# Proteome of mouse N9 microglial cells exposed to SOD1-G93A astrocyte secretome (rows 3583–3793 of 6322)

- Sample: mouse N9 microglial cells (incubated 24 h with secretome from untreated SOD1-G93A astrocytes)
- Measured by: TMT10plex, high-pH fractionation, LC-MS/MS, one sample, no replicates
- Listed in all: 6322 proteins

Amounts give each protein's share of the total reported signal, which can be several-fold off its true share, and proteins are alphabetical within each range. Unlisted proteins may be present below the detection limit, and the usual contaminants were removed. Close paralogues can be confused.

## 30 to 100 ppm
4-aminobutyrate aminotransferase, mitochondrial (Abat) [P61922]; Acyl-coenzyme A thioesterase 8 (Acot8) [P58137]; Disintegrin and metalloproteinase domain-containing protein 15 (Adam15) [O88839]; AarF domain-containing protein kinase 1 (Adck1) [Q9D0L4]; Aspartylglucosaminidase (AGA) [A2RSS6]; AH receptor-interacting protein (Aip) [O08915]; GDP-Man:Man(3)GlcNAc(2)-PP-Dol alpha-1,2-mannosyltransferase (Alg11) [Q3TZM9]; Dol-P-Man:Man(7)GlcNAc(2)-PP-Dol alpha-1,6-mannosyltransferase (Alg12) [Q8VDB2]; E3 ubiquitin-protein ligase AMFR (Amfr) [Q9R049]; Serine/threonine-protein phosphatase 6 regulatory ankyrin repeat subunit B (Ankrd44) [B2RXR6]; Arf-GAP with SH3 domain, ANK repeat and PH domain-containing protein 2 (ASAP2) [D3YX85]; Acid trehalase-like protein 1 (ATHL1) [F6QM56]; Bcl-2-like protein 1 (BCL2L1) [A2AHX8]; Bridging integrator 2 (Bin2) [D3Z6Q9]; BolA-like protein 2 (Bola2) [Q8BGS2].
C2 domain-containing protein 5 (C2CD5) [A0A0N4SW93]; Complement C4-B (C4b) [P01029]; Caspase-6 (Casp6) [O08738]; Copper chaperone for superoxide dismutase (CCS) [Q543K2]; Leukocyte surface antigen CD47 (Cd47) [Q61735]; Cyclin-dependent kinase 18 (Cdk18) [Q04899]; Cyclin-dependent kinase 6 (CDK6) [Q0VBK8]; Centrin-3 (Cetn3) [O35648]; Cilia- and flagella-associated protein 298 (Cfap298) [Q8BL95]; Craniofacial development protein 1 (Cfdp1) [O88271]; Serine/threonine-protein kinase Chk1 (CHEK1) [G3UYB1]; Charged multivesicular body protein 2b (Chmp2b) [Q8BJF9]; Chromatin target of PRMT1 protein (CHTOP) [E9PW20]; Cytosolic iron-sulfur assembly component 2A (Ciao2a) [Q9DCL2]; CDGSH iron-sulfur domain-containing protein 1 (Cisd1) [Q91WS0].
CDGSH iron-sulfur domain-containing protein 2 (Cisd2) [Q9CQB5]; COX assembly mitochondrial protein homolog (Cmc1) [Q9CPZ8]; Protein CMSS1 (Cmss1) [Q9CZT6]; CCR4-NOT transcription complex subunit 9 (Cnot9) [Q9JKY0]; Bifunctional coenzyme A synthase (Coasy) [Q9DBL7]; Protein Col4a6 (COL4A6) [B1AVK5]; Coatomer subunit zeta-1 (Copz1) [P61924]; Cytochrome c oxidase subunit 7C, mitochondrial (Cox7c) [P17665]; Crk-like protein (CRKL) [A2RS58]; Cytohesin-2 (Cyth2) [P63034]; Disheveled-associated activator of morphogenesis 1 (Daam1) [Q8BPM0]; Dynactin 6, isoform CRA_b (DCTN6) [D3Z6H3]; L-xylulose reductase (Dcxr) [Q91X52]; Dynein light chain 1, cytoplasmic (Dynll1) [P63168]; Dynein light chain roadblock-type 1 (Dynlrb1) [P62627].
Enoyl-CoA delta isomerase 2, mitochondrial (ECI2) [Q3TCD4]; Protein-lysine N-methyltransferase N6amt2 (Eef1akmt1) [A0A0D2X7Z2]; EH domain-containing protein 2 (Ehd2) [Q8BH64]; Eukaryotic translation initiation factor 1 (Eif1) [P48024]; Translation initiation factor eIF2B subunit beta (Eif2b2) [Q99LD9]; Elongator complex protein 4 (Elp4) [Q9ER73]; Echinoderm microtubule-associated protein-like 1 (EML1) [D3Z4J9]; Endonuclease G, mitochondrial (Endog) [O08600]; Endoglin (ENG) [F7A1B4]; Transcription and mRNA export factor ENY2 (Eny2) [Q9JIX0]; EPM2A-interacting protein 1 (Epm2aip1) [Q8VEH5]; Epiplakin (Eppk1) [Q8R0W0]; Exosome complex component RRP40 (Exosc3) [Q7TQK4]; Protein Fat1 (FAT1) [F2Z4A3]; Squalene synthase (Fdft1) [P53798].
FERRY endosomal RAB5 effector complex subunit 3 (Ferry3) [Q91YN0]; Flotillin 2, isoform CRA_a (FLOT2) [Q5SS83]; Ketosamine-3-kinase (Fn3krp) [Q8K274]; Ferritin heavy chain (Fth1) [P09528]; GTP cyclohydrolase 1 (Gch1) [Q05915]; GH3 domain-containing protein (Ghdc) [Q99J23]; DNA replication complex GINS protein PSF3 (Gins3) [Q9CY94]; Protein Gm20517 (Gm20517) [G3UVU6]; Glia maturation factor gamma (GMFG) [A7VJA4]; Glucosamine-6-phosphate deaminase 2 (Gnpda2) [Q9CRC9]; G-protein-signaling modulator 1 (Gpsm1) [Q6IR34]; Very-long-chain (3R)-3-hydroxyacyl-CoA dehydratase 3 (Hacd3) [Q8K2C9]; HAUS augmin-like complex subunit 4 (Haus4) [Q8BFT2]; HCLS1-associated protein X-1 (HAX1) [A0A0G2JDP0]; Heparan sulfate 2-O-sulfotransferase 1 (Hs2st1) [Q8R3H7].
Checkpoint protein HUS1 (Hus1) [Q8BQY8]; Interferon-activable protein 203 (IFI203) [A0A0R4J0H6]; Intraflagellar transport protein 122 homolog (Ift122) [Q6NWV3]; Immunity-related GTPase family M protein 3 (Igtp) [Q9DCE9]; Protein IMPACT (Impact) [O55091]; Integrator complex subunit 6 (Ints6) [Q6PCM2]; Importin-13 (Ipo13) [Q8K0C1]; Bifunctional arginine demethylase and lysyl-hydroxylase JMJD6 (JMJD6) [G3UVU9]; KN motif and ankyrin repeat domain-containing protein 2 (Kank2) [Q8BX02]; BTB/POZ domain-containing protein KCTD12 (KCTD12) [A0A0R4J2B2]; Lysine-specific demethylase 3B (Kdm3b) [Q6ZPY7]; Kinesin-associated protein 3 (Kifap3) [P70188]; Kinesin light chain 2 (KLC2) [D3YXZ3]; Histone-lysine N-methyltransferase 2B (KMT2B) [F8WJ40]; Kynurenine--oxoglutarate transaminase 1 (Kyat1) [A2AQY8].
Low density lipoprotein receptor adapter protein 1 (Ldlrap1) [Q8C142]; Leukocyte immunoglobulin-like receptor subfamily B member 4A (Lilrb4a) [Q64281]; Protein lin-7 homolog C (Lin7c) [O88952]; Lectin, mannose-binding 2-like, isoform CRA_b (LMAN2L) [D3Z4P2]; Leiomodin-1 (LMOD1) [F8VPR1]; Leucine-rich repeat and calponin homology domain-containing protein 3 (LRCH3) [B2RXP1]; U6 snRNA-associated Sm-like protein LSm6 (Lsm6) [P62313]; Putative RNA-binding protein Luc7-like 1 (Luc7l) [Q9CYI4]; LYR motif-containing protein 4 (Lyrm4) [Q8K215]; Endoplasmic reticulum mannosyl-oligosaccharide 1,2-alpha-mannosidase (Man1b1) [A2AJ15]; C-Jun-amino-terminal kinase-interacting protein 3 (MAPK8IP3) [E9Q6B6]; E3 ubiquitin-protein ligase MARCH5 (MARCH5) [A2RTC8]; Meiosis regulator and mRNA stability factor 1 (Marf1) [Q8BJ34]; Methionine--tRNA ligase, mitochondrial (MARS2) [A2RT28]; Membrane-bound acylglycerophosphatidylinositol O-acyltransferase MBOAT7 (Mboat7) [Q8CHK3].
ATPase MORC2A (Morc2a) [Q69ZX6]; M-phase phosphoprotein 6 (Mphosph6) [Q9D1Q1]; Large ribosomal subunit protein uL16m (Mrpl16) [Q99N93]; Large ribosomal subunit protein mL46 (Mrpl46) [Q9EQI8]; N-alpha-acetyltransferase 10 (NAA10) [B1AUY7]; NAD kinase (Nadk) [P58058]; N-myc downstream regulated gene 1 (NDRG1) [Q545R3]; NADH dehydrogenase [ubiquinone] 1 beta subcomplex subunit 7 (Ndufb7) [Q9CR61]; NADH dehydrogenase [ubiquinone] 1 beta subcomplex subunit 8, mitochondrial (Ndufb8) [Q9D6J5]; NADH dehydrogenase [ubiquinone] iron-sulfur protein 5 (NDUFS5) [B1ARW4]; Neudesin (Nenf) [Q9CQ45]; Nuclear factor related to kappa-B-binding protein (Nfrkb) [Q6PIJ4]; Nipped-B-like protein (Nipbl) [Q6KCD5]; Protein NipSnap homolog 1 (Nipsnap1) [O55125]; Nitric oxide-associated protein 1 (Noa1) [Q9JJG9].
28S rRNA (cytosine-C(5))-methyltransferase (Nsun5) [Q8K4F6]; 5'-nucleotidase domain-containing protein 1 (Nt5dc1) [Q8C5P5]; Protein-arginine deiminase type-2 (Padi2) [Q08642]; Polyadenylate-binding protein-interacting protein 1 (PAIP1) [F6Y616]; Paladin (PALD1) [A0A0R4J007]; Pterin-4-alpha-carbinolamine dehydratase 2 (PCBD2) [A0A0R4J1R7]; Pre-mRNA cleavage complex 2 protein Pcf11 (Pcf11) [G3X9Z4]; Programmed cell death 2, isoform CRA_b (PDCD2) [A0A0R4J0N5]; Protein disulfide-isomerase A5 (Pdia5) [Q921X9]; PDZ domain-containing protein 8 (Pdzd8) [B9EJ80]; Peroxisomal membrane protein PEX14 (Pex14) [Q9R0A0]; Peroxisomal biogenesis factor 3 (PEX3) [E9QA46]; Prefoldin subunit 5 (Pfdn5) [Q9WU28]; PHD finger protein 6 (Phf6) [Q9D4J7]; Phosphatidylinositol 4-kinase beta (PI4KB) [E9Q8A3].
PRKCA-binding protein (PICK1) [E9PUZ5]; Phosphatidylinositol-glycan biosynthesis class X protein (PIGX) [A0A087WSN5]; Phosphatidylinositol 5-phosphate 4-kinase type-2 alpha (Pip4k2a) [O70172]; Type 2 phosphatidylinositol 4,5-bisphosphate 4-phosphatase (Pip4p2) [Q9CZX7]; Pleckstrin homology domain-containing family M member 2 (PLEKHM2) [A2ADE0]; DNA polymerase delta subunit 2 (Pold2) [O35654]; Polymerase delta-interacting protein 3 (Poldip3) [Q8BG81]; Calcineurin subunit B type 1 (Ppp3r1) [Q63810]; Palmitoyl-protein thioesterase 1 (Ppt1) [O88531]; MCG6846, isoform CRA_c (PRPSAP1) [B1AT82]; PH and SEC7 domain-containing protein 4 (Psd4) [Q8BLR5]; 26S proteasome non-ATPase regulatory subunit 10 (Psmd10) [Q9Z2X2]; Proline-serine-threonine phosphatase-interacting protein 1 (PSTPIP1) [A0A0R4J0P5]; Pituitary tumor-transforming gene 1 protein-interacting protein (PTTG1IP) [E0CXB5]; MCG116026, isoform CRA_a (Rab9) [Q0PD48].
Ral GTPase-activating protein subunit alpha-1 (Ralgapa1) [Q6GYP7]; Ras GTPase-activating protein 4 (Rasa4) [Q6PFQ7]; Splicing factor 45 (Rbm17) [Q8JZX4]; RCC1 and BTB domain-containing protein 2 (RCBTB2) [E9Q3B1]; RAD50-interacting protein 1 (Rint1) [Q8BZ36]; Protein 3110002H16Rik (Rmc1) [Q3U4H5]; E3 ubiquitin-protein ligase RNF13 (RNF13) [A0A0G2JEM4]; RING finger protein 214 (Rnf214) [Q8BFU3]; Replication protein A 32 kDa subunit (Rpa2) [Q62193]; Ribosome production factor 1 (Rpf1) [Q7TND5]; Lysine-specific demethylase 9 (Rsbn1) [Q80T69]; MCG120108, isoform CRA_a (RSBN1L) [D3Z0K6]; Protein RUFY3 (Rufy3) [Q9D394]; Sarcosine dehydrogenase (SARDH) [Q3TWI2]; Septin-8 (SEPT8) [B1AQY9].
Histone-lysine N-methyltransferase SETDB1 (SETDB1) [D3YYC3]; Swi5-dependent recombination DNA repair protein 1 homolog (Sfr1) [Q8BP27]; Solute carrier family 12 member 2 (SLC12A2) [E9QM38]; Stromal membrane-associated protein 1 (Smap1) [Q91VZ6]; SWI/SNF-related matrix-associated actin-dependent regulator of chromatin subfamily A-like protein 1 (Smarcal1) [Q8BJL0]; SWI/SNF-related matrix-associated actin-dependent regulator of chromatin subfamily E member 1 (Smarce1) [O54941]; Sorting nexin-30 (Snx30) [Q8CE50]; Son of sevenless homolog 1 (Sos1) [Q62245]; Msx2-interacting protein (SPEN) [A2ADB0]; Splicing regulatory glutamine/lysine-rich protein 1 (Srek1) [Q8BZX4]; SRSF protein kinase 1 (Srpk1) [O70551]; STING ER exit protein (Steep1) [Q8VDP2]; Stonin-1 (Ston1) [Q8CDJ8]; Striatin-interacting protein 1 (Strip1) [Q8C079]; Striatin-4 (Strn4) [P58404].
Syntaxin-12 (Stx12) [Q9ER00]; Syntaxin-2 (STX2) [Q3TJ55]; SURP and G-patch domain-containing protein 1 (Sugp1) [Q8CH02]; RISC-loading complex subunit TARBP2 (Tarbp2) [P97473]; TBC1 domain family member 13 (TBC1D13) [Q3TZ63]; TBC1 domain family member 22A (Tbc1d22a) [Q8R5A6]; Cytotoxic granule associated RNA binding protein TIA1 (Tia1) [P52912]; Mitochondrial import inner membrane translocase subunit Tim21 (Timm21) [Q8CCM6]; Transmembrane protein 120A (Tmem120a) [Q8C1E7]; Transmembrane protein 19 (Tmem19) [Q91W52]; Tumor necrosis factor alpha-induced protein 3 (Tnfaip3) [Q60769]; Tumor necrosis factor alpha-induced protein 8 (TNFAIP8) [D3YWJ5]; Transportin-2 (Tnpo2) [Q99LG2]; Torsin-4A (Tor4a) [Q8BH02]; Two pore channel protein 2 (Tpcn2) [Q8BWC0].
Tripeptidyl-peptidase 1 (Tpp1) [O89023]; Transformer-2 protein homolog beta (TRA2B) [F8WJG3]; tRNA (guanine(10)-N2)-methyltransferase homolog (TRMT11) [E9QKG3]; Ubiquitin-conjugating enzyme E2 J1 (UBE2J1) [F6SPK0]; Ubiquilin-1 (Ubqln1) [Q8R317]; Ubiquitin carboxyl-terminal hydrolase 40 (Usp40) [Q8BWR4]; Vasodilator-stimulated phosphoprotein (Vasp) [P70460]; Inactive serine/threonine-protein kinase VRK3 (VRK3) [Q3TAR6]; Neural Wiskott-Aldrich syndrome protein (WASL) [Q3TXX8]; WW domain-binding protein 4 (Wbp4) [Q61048]; ATPase WRNIP1 (Wrnip1) [Q91XU0]; YrdC domain-containing protein, mitochondrial (YRDC) [G8JL83]; YTH domain-containing family protein 3 (Ythdf3) [Q8BYK6]; RIKEN cDNA 5830416A07, isoform CRA_c (ZC3H18) [G3X8T2]; Nuclear-interacting partner of ALK (ZC3HC1) [H3BKM2].
Palmitoyltransferase ZDHHC6 (Zdhhc6) [Q9CPV7].